**Mus musculus Capn2 (Calpain-2 catalytic subunit) [O08529] (entries 1 to 238 of 476)**

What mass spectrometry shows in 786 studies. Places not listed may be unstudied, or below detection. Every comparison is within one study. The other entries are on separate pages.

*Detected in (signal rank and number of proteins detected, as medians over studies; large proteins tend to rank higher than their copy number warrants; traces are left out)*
• glomeruli; #130 of 9700 (1 study)
• pericytes; #98 of 5000 (1 study)
• liver endothelial cells; #94 of 4100 (1 study)
• TtT/GF cells; #100 of 2000 (1 study)
• peripheral nerve; #130 of 2900 (1 study)
• lens fiber cells; #120 of 2300 (1 study)
• tenocytes; #190 of 6200 (1 study)
• thoracic aorta; #240 of 7900 (1 study)
• liver sinusoidal endothelial cells; #220 of 6500 (1 study)
• podocytes; #210 of 5500 (2 studies, 180 to 240)
• cortical astrocytes; #190 of 3900 (2 studies, 160 to 210)
• lymph node fibroblastic reticular cells; #180 of 2800 (1 study)
• lung fibroblasts; #290 of 7100 (1 study)
• C2C12 cells; #270 of 6100 (2 studies, 260 to 270)
• kidney glomerulus; #340 of 8800 (1 study)
• CLU177 cells; #240 of 4100 (1 study)
• E0771 cells; #280 of 6000 (1 study)
• skin fibroblasts; #270 of 5400 (1 study)
• calvarial osteoblasts; #270 of 4800 (1 study)
• bEnd.3 cells; #290 of 5300 (2 studies, 270 to 300)
• iKras PDAC cells; #290 of 5100 (1 study)
• glomerular endothelial cells; #260 of 4000 (1 study)
• sciatic nerve; #320 of 5500 (6 studies, 65 to 510)
• muscle satellite cells; #220 of 2700 (1 study)
• γδT17 cells; #350 of 6100 (1 study)
• superior mesenteric artery; #220 of 2400 (1 study)
• gonadal white adipocytes; #400 of 7600 (1 study)
• MH22a cells; #370 of 6300 (1 study)
• nucleus pulposus; #310 of 4300 (1 study)
• lung; #350 of 5000 (22 studies, middle half 200 to 440)
• aorta; #260 of 2800 (6 studies, 180 to 500)
• alveolar macrophages; #320 of 4000 (1 study)
• cardiac endothelial cells; #240 of 2100 (1 study)
• ear dermis; #230 of 2000 (1 study)
• muscle stem cells; #410 of 5900 (2 studies, 350 to 460)
• brain endothelial cells; #300 of 3100 (7 studies, 110 to 410)
• epididymal white adipose tissue; #370 of 4800 (5 studies, 150 to 640)
• cortical thymic epithelial cells; #300 of 2900 (1 study)
• mesangial cells; #330 of 3500 (1 study)
• aortic arch; #250 of 1900 (2 studies, 100 to 390)
• back skin dermis; #240 of 1900 (1 study)
• ML-1 cells; #470 of 7000 (1 study)
• embryonic fibroblasts; #400 of 4800 (26 studies, middle half 290 to 530)
• NCU10K cells; #350 of 3600 (1 study)
• subcutaneous adipose tissue; #470 of 6200 (2 studies, 410 to 520)
• cytotoxic T cells; #490 of 6600 (5 studies, 330 to 560)
• subcutaneous white adipose tissue; #480 of 6100 (3 studies, 260 to 730)
• distal colon; #480 of 6000 (1 study)
• primary myoblasts; #440 of 5000 (2 studies, 330 to 560)
• small cell lung cancer cells; #470 of 5700 (1 study)
• forebrain; #560 of 7600 (1 study)
• preosteoclasts; #480 of 5600 (1 study)
• 3T3-L1 adipocytes; #350 of 3000 (1 study)
• CT26 cells; #300 of 2100 (1 study)
• bone marrow-derived macrophages; #390 of 3600 (13 studies, middle half 280 to 460)
• macrophages; #490 of 5500 (2 studies, 400 to 580)
• LLC cells; #490 of 5500 (1 study)
• muscle; #400 of 3500 (3 studies, 320 to 710)
• mast cells; #560 of 6600 (1 study)
• bone marrow inflammatory monocytes; #570 of 6700 (1 study)
• dorsal root ganglion; #620 of 7900 (3 studies, 220 to 740)
• fibroblasts; #560 of 6400 (2 studies, 360 to 760)
• visceral adipose tissue; #560 of 6300 (2 studies, 400 to 720)
• MPC3 cells; #360 of 2500 (1 study)
• suprachiasmatic nucleus; #280 of 1500 (1 study)
• MEF cells; #520 of 5100 (1 study)
• astrocytes; #600 of 6800 (2 studies, 320 to 880)
• natural killer cells; #500 of 4600 (2 studies, 420 to 570)
• aortic root; #360 of 2400 (1 study)
• diaphragm; #580 of 6100 (1 study)
• quadriceps muscle; #420 of 3100 (3 studies, 230 to 480)
• peritoneal mast cells; #520 of 4700 (1 study)
• spinal cord neural stem cells; #560 of 5400 (1 study)
• circle of Willis; #490 of 4000 (1 study)
• thalamus; #560 of 5200 (2 studies, 430 to 690)
• spinal cord macrophages; #710 of 8400 (1 study)
• lung adenocarcinoma cells; #590 of 5500 (1 study)
• colon (Mus musculus with Citrobacter rodentium); #550 of 4700 (1 study)
• lung endothelial cells; #250 of 900 (1 study)
• osteoclasts; #490 of 3400 (1 study)
• cancer-associated fibroblasts; #620 of 5500 (1 study)
• NIH-3T3 cells; #550 of 4300 (9 studies, middle half 480 to 670)
• proximal colon; #660 of 5900 (1 study)
• tear fluid; #310 of 1300 (2 studies, 180 to 440)
• B16-F10 cells; #730 of 7400 (1 study)
• bone marrow-derived macrophages (Mus musculus with Mycobacterium avium); #400 of 2100 (1 study)
• blood basophils; #530 of 3700 (1 study)
• stomach; #770 of 7700 (3 studies, 580 to 940)
• B16 cells; #660 of 5600 (1 study)
• right atrium; #660 of 5500 (2 studies, 600 to 730)
• reprogrammed hepatocytes; #560 of 3800 (1 study)
• gastrocnemius muscle; #500 of 3100 (6 studies, 330 to 870)
• pancreatic cancer cells; #770 of 7100 (1 study)
• Hoxb8-derived macrophages; #660 of 5100 (2 studies, 350 to 970)
• gonadal adipose tissue; #740 of 6400 (1 study)
• midbrain; #660 of 5100 (1 study)
• ileum; #580 of 3800 (2 studies, 380 to 790)
• adipose tissue; #770 of 6500 (1 study)
• mammary tumor cells; #500 of 2700 (1 study)
• bone marrow monocytes; #620 of 4100 (1 study)
• left atrium; #710 of 5300 (2 studies, 620 to 800)
• cortico-hippocampal neurons; #600 of 3800 (1 study)
• cornea; #310 of 1000 (2 studies, 300 to 320)
• MC3T3 cells; #220 of 480 (1 study)
• granulosa cells; #570 of 3200 (1 study)
• C2C12 myotubes; #620 of 3700 (4 studies, 280 to 1800)
• soleus muscle; #660 of 4200 (7 studies, 540 to 1200)
• extensor digitorum longus muscle; #600 of 3400 (2 studies, 530 to 660)
• rectus femoris muscle; #530 of 2700 (1 study)
• embryo head; #880 of 7400 (1 study)
• lung tumor-derived cells; #440 of 1800 (1 study)
• naive CD4+ T cells; #610 of 3500 (4 studies, 490 to 1100)
• cortical neurons (Mus musculus with West Nile virus); #730 of 4800 (1 study)
• forepaw; #620 of 3500 (1 study)
• cornea (Mus musculus with Homo sapiens); #300 of 830 (1 study)
• lung neutrophils; #650 of 3800 (1 study)
• small mesenteric artery; #350 of 1100 (1 study)
• MutuDC cells; #860 of 6400 (1 study)
• lens; #590 of 3100 (2 studies, 550 to 630)
• paw skin; #900 of 6900 (2 studies, 860 to 930)
• lung tumor; #760 of 5000 (2 studies, 430 to 1100)
• flexor digitorum brevis muscle; #440 of 1700 (1 study)
• mIMCD-3 cells; #770 of 5100 (2 studies, 660 to 880)
• peritoneal exudate cells; #750 of 4700 (1 study)
• glomerulus; #720 of 4200 (5 studies, 330 to 1200)
• skeletal muscle endothelial cells; #320 of 810 (1 study)
• spinal cord; #640 of 3300 (6 studies, 420 to 1200)
• prefrontal cortex; #830 of 5600 (4 studies, 520 to 1200)
• right ventricle; #770 of 4800 (4 studies, 640 to 840)
• peritoneal macrophages; #940 of 6800 (1 study)
• J774A.1 cells; #880 of 5900 (1 study)
• C2C12 myoblasts; #470 of 1700 (1 study)
• colon; #670 of 3300 (12 studies, middle half 600 to 750)
• middle cerebral artery; #380 of 1100 (1 study)
• cardiac outflow tract; #930 of 6200 (1 study)
• RAW264.7 cells; #820 of 4900 (5 studies, 730 to 1600)
• AML12 cells; #760 of 4100 (3 studies, 450 to 920)
• ovary; #990 of 6900 (2 studies, 810 to 1200)
• kidney (Mus musculus with Mouse kidney parvovirus); #550 of 2100 (1 study)
• hypothalamus; #760 of 3900 (9 studies, middle half 600 to 970)
• cortical cultures (Mus musculus with Human alphaherpesvirus 1); #780 of 4100 (1 study)
• heart endothelial cells; #350 of 820 (1 study)
• kidney; #880 of 5100 (26 studies, middle half 760 to 1100)
• GT1-7 cells; #750 of 3700 (1 study)
• cecum; #800 of 4200 (1 study)
• triceps brachii muscle; #550 of 2000 (1 study)
• cortical cultures; #800 of 4200 (1 study)
• ascites; #470 of 1500 (2 studies, 360 to 590)
• kidney medullary cells; #810 of 4200 (1 study)
• tendon; #680 of 3000 (2 studies, 500 to 850)
• olfactory bulb; #760 of 3600 (3 studies, 740 to 1900)
• cardiomyocytes; #790 of 3900 (2 studies, 580 to 990)
• ventral tegmental area; #720 of 3200 (1 study)
• gastric epithelial cells; #840 of 4400 (1 study)
• bone marrow-derived dendritic cells; #680 of 2900 (2 studies, 620 to 750)
• left ventricle; #870 of 4700 (6 studies, 550 to 970)
• spleen; #1000 of 6300 (12 studies, middle half 690 to 1600)
• brown adipose tissue; #790 of 3800 (12 studies, middle half 560 to 850)
• muscle-tendon junction; #750 of 3400 (1 study)
• T-cell blasts; #830 of 4100 (1 study)
• tibialis anterior muscle; #580 of 2000 (3 studies, 480 to 660)
• neural stem cells; #830 of 4000 (3 studies, 420 to 1500)
• brainstem; #920 of 5000 (2 studies, 640 to 1200)
• brain; #870 of 4400 (46 studies, middle half 730 to 1100)
• hepatoma cells; #1200 of 8600 (1 study)
• corpus callosum; #950 of 5100 (2 studies, 920 to 990)
• saliva; #700 of 2700 (1 study)
• anterior presomitic mesoderm; #1200 of 7500 (1 study)
• large intestine; #1200 of 7300 (1 study)
• synovial fluid; #610 of 2000 (1 study)
• induced regulatory T cells; #870 of 3800 (1 study)
• heart; #840 of 3400 (35 studies, middle half 730 to 1100)
• activated CD4+ T cells; #970 of 4600 (2 studies, 630 to 1300)
• skin; #740 of 2600 (4 studies, 370 to 850)
• bone marrow-derived dendritic cells (Mus musculus with Murine coronavirus); #720 of 2600 (1 study)
• striatum; #1000 of 5100 (9 studies, middle half 890 to 1800)
• cerebral cortex; #980 of 4500 (15 studies, middle half 740 to 1400)
• somites; #1300 of 7500 (1 study)
• N9 microglia; #1200 of 6300 (1 study)
• alveolar type 2 cells; #910 of 3700 (1 study)
• neocortex; #1100 of 5100 (1 study)
• liver-recruited macrophages; #1000 of 4600 (1 study)
• skeletal muscle; #850 of 3300 (15 studies, middle half 660 to 960)
• spleen T cells; #860 of 3300 (1 study)
• blood myeloid cells; #1200 of 6000 (1 study)
• posterior presomitic mesoderm; #1300 of 7400 (1 study)
• sublingual gland; #940 of 3900 (1 study)
• pulmonary artery smooth muscle cells; #720 of 2200 (1 study)
• back skin; #910 of 3600 (1 study)
• CD8+ T cells; #1300 of 6500 (14 studies, middle half 730 to 2300)
• pancreatic islets; #1200 of 5700 (6 studies, 750 to 1600)
• heart left ventricle; #930 of 3500 (6 studies, 480 to 1000)
• intestinal crypts; #960 of 3800 (2 studies, 780 to 1100)
• cultured microglia; #1300 of 7000 (1 study)
• cerebellum; #930 of 3500 (12 studies, middle half 620 to 1400)
• cerebral microvessels; #760 of 2300 (1 study)
• hepatocellular carcinoma tumor; #520 of 1100 (1 study)
• type II pneumocytes; #650 of 1600 (1 study)
• kidney tubules; #1300 of 6100 (2 studies, 1200 to 1400)
• cortical GFP-negative cells; #1000 of 3900 (2 studies, 940 to 1100)
• submandibular gland; #1000 of 3900 (1 study)
• hippocampus; #1100 of 4200 (43 studies, middle half 750 to 1400)
• pancreas; #1400 of 7000 (3 studies, 990 to 1500)
• LM3 cells; #1300 of 5800 (1 study)
• CD4+ T cells; #1300 of 6100 (9 studies, middle half 1300 to 1600)
• Th2 cells; #1500 of 7200 (2 studies, 1300 to 1600)
• hippocampal graft (Homo sapiens with Mus musculus); #1500 of 7600 (1 study)
• AML cells; #1300 of 5600 (1 study)
• ventral mesencephalon; #660 of 1500 (1 study)
• cochlea; #620 of 1300 (1 study)
• neuroblastoma tumor; #1600 of 8200 (2 studies, 1500 to 1700)
• cortical neurons; #1300 of 4900 (9 studies, middle half 1100 to 1400)
• blastocyst; #1200 of 4400 (3 studies, 1000 to 4200)
• heart infarct border zone; #980 of 2900 (1 study)
• pancreatic cancer organoids; #1300 of 5100 (1 study)
• RIL-175 cells; #810 of 1900 (1 study)
• pancreatic epithelial cells; #1400 of 5400 (1 study)
• blood plasma; #770 of 1700 (2 studies, 580 to 960)
• KPK cells; #1100 of 3700 (1 study)
• medial forebrain bundle; #720 of 1500 (1 study)
• Pfa1 embryonic fibroblasts; #830 of 1900 (1 study)
• Pfa1 cells; #1200 of 4100 (1 study)
• Ba/F3 cells; #1300 of 4900 (3 studies, 1100 to 1500)
• abscess interface (Mus musculus with Staphylococcus aureus); #890 of 2200 (1 study)
• trachea; #680 of 1300 (1 study)
• neural progenitor cells; #1300 of 4600 (2 studies, 850 to 1800)
• hippocampal slice culture; #820 of 1800 (1 study)
• colon epithelial cells; #1300 of 4700 (5 studies, 360 to 2600)
• RAW264.7 cells (Mus musculus with Streptococcus suis); #1000 of 2800 (1 study)
• T cells; #1500 of 6100 (3 studies, 970 to 1900)
• cultured hippocampal neurons; #1300 of 4400 (1 study)
• kidney abscess (Mus musculus with Staphylococcus aureus); #910 of 2100 (1 study)
• tail tendon; #970 of 2300 (1 study)
• intestinal smooth muscle; #630 of 960 (1 study)
• Hepa 1-6 cells; #1600 of 6100 (2 studies, 1100 to 2100)
• primary neurons; #2000 of 9200 (1 study)
• liver; #1500 of 4900 (81 studies, middle half 1200 to 1800)
• BV-2 cells; #1600 of 6000 (3 studies, 1500 to 2600)